Rattus norvegicus small monomeric GTPase (Rab9b)

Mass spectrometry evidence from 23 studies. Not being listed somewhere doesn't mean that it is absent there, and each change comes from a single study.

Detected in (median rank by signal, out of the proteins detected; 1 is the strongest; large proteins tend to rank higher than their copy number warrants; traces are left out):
* INS-1E cells	no. 2000 of 10000 (1 study)
* medial amygdala	no. 1400 of 4500 (1 study)
* brain	no. 1900 of 3900 (3 studies, 1600 to 2200)
* neurointermediate lobe of pituitary	no. 2800 of 7400 (2 studies, 2600 to 2900)
* cortical neurons	no. 2300 of 4700 (1 study)
* spinal cord	no. 2900 of 6700 (2 studies, 2400 to 3400)
* cerebral cortex	no. 2300 of 3900 (1 study)
* cultured neuronal cells	no. 3000 of 6300 (1 study)
* trigeminal ganglion	no. 2600 of 4800 (1 study)
* hippocampus	no. 2800 of 5200 (6 studies, 1400 to 3300)
* frontal cortex	no. 3100 of 5800 (2 studies, 3000 to 3200)
* bone marrow mesenchymal stromal cells	no. 3800 of 7300 (1 study)

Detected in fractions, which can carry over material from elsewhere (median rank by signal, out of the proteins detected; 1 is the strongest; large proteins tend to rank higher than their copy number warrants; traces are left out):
* brain, synaptic vesicles	no. 480 of 3200 (1 study)
* INS-1E cells, membranes	no. 980 of 9300 (1 study)
* INS-1E cells, nucleus	no. 1800 of 9300 (1 study)

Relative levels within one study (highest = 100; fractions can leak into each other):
* fractions of INS-1E cells: membranes 100, nucleus 58, whole 43, cytoplasm 8

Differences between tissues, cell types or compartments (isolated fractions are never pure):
* Rattus norvegicus INS-1E cells; cytoplasm vs total lysate: 7x lower (n=3)
* Rattus norvegicus INS-1E cells; membrane fraction vs total lysate: 1.9x higher (n=3)